**SUPT7L, STAGA complex 65 subunit gamma in Homo sapiens**

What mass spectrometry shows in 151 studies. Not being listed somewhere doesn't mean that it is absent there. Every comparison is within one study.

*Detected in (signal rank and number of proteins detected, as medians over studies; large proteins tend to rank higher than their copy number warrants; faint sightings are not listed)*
colon cancer cells	no. 1900 of 6100 (1 study)
A375R cells	no. 1800 of 5600 (1 study)
QBI-293 cells	no. 2400 of 7000 (1 study)
HCT-15 cells	no. 2600 of 5900 (2 studies, 1800 to 3300)
K029A cells	no. 2800 of 6300 (1 study)
VL-17A cells	no. 2900 of 6100 (1 study)
melanoma cells	no. 3600 of 7400 (1 study)
iPSC-derived cardiomyocytes	no. 4000 of 8600 (2 studies, 2400 to 5600)
medulloblastoma	no. 3900 of 8200 (1 study)
medulloblastoma tumor	no. 4000 of 8300 (1 study)
prostate cancer cells	no. 4300 of 9600 (1 study)
A2780 cells	no. 3800 of 7600 (2 studies, 3400 to 4300)
pancreatic cancer cells	no. 3700 of 7000 (2 studies, 3500 to 3900)
stem cell-derived islets	no. 3100 of 4700 (1 study)
SW480 cells	no. 4200 of 8200 (4 studies, 3200 to 4700)
SK-MEL-28 cells	no. 4800 of 11000 (1 study)
HEK293 cells	no. 4200 of 8200 (13 studies, middle half 3800 to 4900)
leukemic stem/progenitor cells	no. 4200 of 7800 (1 study)
SH-SY5Y cells	no. 4600 of 9000 (6 studies, 2800 to 5400)
OPM-2 cells	no. 4300 of 8100 (1 study)
Ramos cells	no. 4000 of 6800 (1 study)
umbilical vein endothelial cells	no. 4000 of 6700 (1 study)
lentoid bodies	no. 4600 of 8700 (1 study)
telencephalic organoids	no. 3800 of 5900 (1 study)
HEK293T cells	no. 4100 of 7100 (12 studies, middle half 3200 to 4600)
LP-1 cells	no. 4500 of 8100 (1 study)
A375 cells	no. 4000 of 6400 (6 studies, 1800 to 6300)
CD4+ T cells	no. 4500 of 7700 (1 study)
1321N1 cells	no. 5400 of 11000 (1 study)
cancer cell lines	no. 4400 of 7300 (1 study)
HaCaT cells	no. 4700 of 8400 (3 studies, 3900 to 5900)
Jurkat cells	no. 4600 of 8100 (4 studies, 3600 to 5300)
HCT116 cells	no. 4800 of 8300 (5 studies, 3700 to 5600)
MAST109 cells	no. 4900 of 8700 (1 study)
Huh7 cells	no. 5000 of 9000 (4 studies, 4200 to 5500)
KM12 cells	no. 4300 of 6700 (1 study)
AML cells	no. 4100 of 6000 (1 study)
1BR3-hTERT cells	no. 4600 of 7400 (1 study)
K562 cells	no. 4600 of 7600 (4 studies, 4000 to 5200)
HMC3 cells	no. 4800 of 8100 (2 studies, 4600 to 5000)
SNU-C5 cells	no. 4800 of 8000 (1 study)
SW620 cells	no. 4800 of 7900 (1 study)
T-ALL cells	no. 4700 of 7500 (1 study)
SNU-C5 cells (Homo sapiens with Escherichia coli)	no. 5200 of 9100 (1 study)
SEM cells	no. 4900 of 8100 (1 study)
induced pluripotent stem cells	no. 4900 of 8000 (3 studies, 4800 to 6000)
HAP1 cells	no. 5100 of 8600 (3 studies, 2500 to 6000)
iPSC-derived dopaminergic neurons	no. 5100 of 8800 (1 study)
MCF7 cells	no. 4900 of 8000 (6 studies, 2900 to 6000)
SK-MEL-2 cells	no. 4500 of 6600 (1 study)
A549 cells	no. 5000 of 8100 (8 studies, middle half 4400 to 5200)
HaCaT cells (Homo sapiens with Human alphaherpesvirus 1)	no. 4500 of 6600 (1 study)
Merkel cell carcinoma xenograft tumor (Homo sapiens with Mus musculus)	no. 5800 of 11000 (1 study)
HepG2 cells	no. 5000 of 7800 (5 studies, 4000 to 6500)
PANC-1 cells	no. 5200 of 8500 (2 studies, 4600 to 5800)
EBC-1 cells	no. 4800 of 7100 (1 study)
Calu-3 cells	no. 4900 of 7400 (2 studies, 4800 to 5000)
RKO cells	no. 4800 of 7300 (2 studies, 4600 to 5100)
LNCaP cells	no. 5300 of 8800 (1 study)
induced neurons	no. 5100 of 8100 (2 studies, 4000 to 6200)
mobilized peripheral blood CD34+ cells	no. 5200 of 8300 (1 study)
Mast97 cells	no. 5400 of 8700 (1 study)
LS180 cells	no. 6000 of 11000 (1 study)
OV81.2 cells	no. 4900 of 7200 (1 study)
lymphoma cell lines	no. 5500 of 9100 (1 study)
iPSC-derived neural cells	no. 5300 of 8300 (1 study)
OVCAR-3 cells	no. 5400 of 8700 (2 studies, 4800 to 6100)
MEL202 R625G-DEG cells	no. 5200 of 7900 (1 study)
MDA-MB-468 cells	no. 6100 of 11000 (1 study)
U2OS cells	no. 5300 of 8000 (4 studies, 4500 to 5800)
MIA PaCa-2 cells	no. 5600 of 8600 (1 study)
293T cells (Homo sapiens with Severe acute respiratory syndrome coronavirus 2)	no. 5300 of 7600 (1 study)
KCNR cells	no. 5700 of 8700 (1 study)
DLD-1 cells	no. 5900 of 9300 (2 studies, 5700 to 6100)
HT-1080 cells	no. 5700 of 8500 (2 studies, 5600 to 5700)
HT-29 cells	no. 6000 of 9400 (2 studies, 5500 to 6500)
D283 Med cells	no. 6100 of 9600 (1 study)
iPSC-derived macrophages	no. 6000 of 9100 (1 study)
aortic endothelial cells	no. 5900 of 8600 (1 study)
T-REx-293 cells	no. 6100 of 8900 (1 study)
PC-3 cells	no. 6100 of 9000 (1 study)
PSN1 cells	no. 6200 of 8900 (1 study)
NCI-H660 cells	no. 6400 of 9500 (1 study)

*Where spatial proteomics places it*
nucleus	Flp-In 293 cells, iNeurons

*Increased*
human A375 melanoma cells; gemcitabine (20 nM, 24 h) vs untreated: 1.6x (n=3)
human HFFF-TERT fibroblasts; MG132 (from 2 h after infection) vs no MG132, in vaccinia virus infection at 12 h: 1.4x (n=3)
H9 human embryonic stem cells differentiating into induced neurons by NGN2 induction; day 4 vs day 0 of neuronal differentiation: 1.4x (n=2)
H9 human embryonic stem cells differentiating into induced neurons by NGN2 induction; day 6 vs day 0 of neuronal differentiation: 1.4x (n=2)
H9 human embryonic stem cells differentiating into induced neurons by NGN2 induction; day 8 vs day 0 of neuronal differentiation: 1.4x (n=2)
H9 human embryonic stem cells differentiating into induced neurons by NGN2 induction; day 10 vs day 0 of neuronal differentiation: 1.5x (n=2)
H9 human embryonic stem cells differentiating into induced neurons by NGN2 induction; day 12 vs day 0 of neuronal differentiation: 1.6x (n=2)
human induced pluripotent stem cells 201B7 vs human dermal fibroblasts HDF1388 in culture; iPSC 201B7 vs parental dermal fibroblasts: 2.5x (n=3)
human Ff-I01 iPSCs differentiated into hepatocyte-like cells in 2D culture; day 7 of differentiation vs day 0 iPSCs: 1.8x (n=3)
human Ff-I01 iPSCs differentiated into hepatocyte-like cells in 2D culture; day 9 of differentiation vs day 0 iPSCs: 1.6x (n=3)
human SH-SY5Y neuroblastoma cells; differentiated vs undifferentiated, wild type: 1.6x (n=3)

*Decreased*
FACS-sorted erythroid cells from in vitro differentiation of human CD34+ hematopoietic stem and progenitor cells; polychromatophilic stage vs late basophilic stage: 1.5x (n=4)
human HEK293 cells; BI03058451 (1 µM, 24 h) vs DMSO: 1.5x (n=3)
human HEK293 cells; cycloheximide (100 µg/ml, 24 h) vs DMSO: 1.4x (n=3)
human HEK293 cells; CC-885 (1 µM, 24 h) vs DMSO: 1.4x (n=3)
human HL-60 acute myeloid leukemia cells; venetoclax-azacitidine resistant subline vs parental: 2x (n=4)
human IMR90 lung fibroblasts; replicative senescent vs proliferative cells: 1.7x (n=4)
human iPSC-derived endothelial cells vs human induced pluripotent stem cells; iPSC-derived endothelial cells (day 21) vs undifferentiated iPSCs: 4.2x (n=3)
human Ff-I01 iPSCs differentiated into hepatocyte-like cells in 2D culture; day 21 of differentiation vs day 0 iPSCs: 2x (n=3)
human LNCaP cells grown in charcoal-stripped serum medium; 10 nM R1881 vs ethanol vehicle: 1.6x (n=3)
human LNCaP cells; compound T (48 h) vs DMSO: 1.6x (n=3)
human MDA-MB-231 breast cancer cells; palbociclib (7 days) vs DMSO, in serum-containing medium: 1.4x (n=2)
human high-grade serous ovarian cancer cells; MEK inhibitor (72 h) vs DMSO: 2.3x (n=3)
human PC3 cells; compound T (48 h) vs DMSO: 1.6x (n=3)
human SH-SY5Y neuroblastoma cells; retinoic acid in 10% FBS for 6 days vs undifferentiated: 1.7x (n=3)
human U2OS cells; EL133 vs DMSO: 1.6x (n=4)

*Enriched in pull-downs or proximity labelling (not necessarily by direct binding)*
BioID streptavidin pull-downs of BirA*-GR from human Flp-In T-REx 293 cells vs streptavidin pull-downs of BirA* control from human Flp-In T-REx 293 cells; BirA*-GR pull-down vs BirA* alone, both with dexamethasone: 59x (n=2)
streptavidin pull-downs from human HCT116 cells; base-edited endogenous p53-BirA* fusion vs uncut T2A-BirA* cells (no guide RNA): 5.2x (n=3)
anti-IGF2BP3 or control IgG immunoprecipitates from human HCT116 cells; anti-IGF2BP3 pull-down vs control IgG, DMSO vehicle: quantified only in IGF2BP3 DMSO (n=3)
anti-IGF2BP3 or control IgG immunoprecipitates from human HCT116 cells; anti-IGF2BP3 pull-down vs control IgG, tunicamycin: quantified only in IGF2BP3 tunicamycin (n=3)
immunoprecipitates from human U2OS cells; anti-SUMO2/3 IP vs control IgG IP, in wild-type cells: quantified only in WT SUMO2/3 IP (n=3)
immunoprecipitates from human U2OS cells; anti-SUMO2/3 IP vs control IgG IP, in SENP3 knockout cells: quantified only in KO SUMO2/3 IP (n=3)

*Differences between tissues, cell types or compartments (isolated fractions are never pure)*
Homo sapiens CD4+ T cells; nucleus vs cytosol, resting cells: 5.1x higher (n=3)
Homo sapiens HEK293F cells; nuclear fraction vs cytoplasmic fraction: 5.3x higher (n=4)
human neural stem cells; nucleus vs whole cell input: 1.8x higher (n=4)
human neural stem cells; nucleus vs cytosol: 1.8x higher (n=4)

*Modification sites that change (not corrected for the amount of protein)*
S108 phosphorylation (O94864): human MCF-7 breast cancer cells; FGF4 (1 h) vs untreated: 1.9x lower (n=3)
S108 phosphorylation (O94864): human OVCAR5 ovarian cancer cells; cisplatin for 24 h vs untreated, V5 control cells: 1.6x lower (n=4)
S108 phosphorylation (O94864): human OVCAR5 ovarian cancer cells; cisplatin for 24 h vs untreated, V5-CT45 cells: 2.2x lower (n=4)
S108 phosphorylation (O94864): human skin-derived mast cells cultured from skin; SCF (30 min) vs untreated: 1.8x higher (n=3)
S108 phosphorylation (O94864): human skin-derived mast cells cultured from foreskin tissue; SCF (30 min) vs untreated: 1.8x higher (n=3)
S108 phosphorylation (O94864): human U251 glioblastoma cells; 10 µM ALGERNON (72 h) vs untreated: 1.6x lower (n=4)
S323 phosphorylation (O94864): human HaCaT cells; 10% serum (10 min) vs untreated: 1.7x lower (n=4)